== RA5 – Seed allergenic protein RA5 in Oryza sativa ==

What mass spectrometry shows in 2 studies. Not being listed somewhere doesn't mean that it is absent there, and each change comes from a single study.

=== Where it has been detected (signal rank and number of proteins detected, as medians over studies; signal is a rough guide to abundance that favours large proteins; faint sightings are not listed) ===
  seed	#73 of 6000 (1 study)

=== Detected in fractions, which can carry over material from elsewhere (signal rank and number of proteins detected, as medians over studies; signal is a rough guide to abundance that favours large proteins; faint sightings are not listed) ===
  mature grain, starch granules	#17 of 1200 (1 study)

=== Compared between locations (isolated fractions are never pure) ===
  Oryza sativa | seed vs leaf | 360-fold higher (n=3)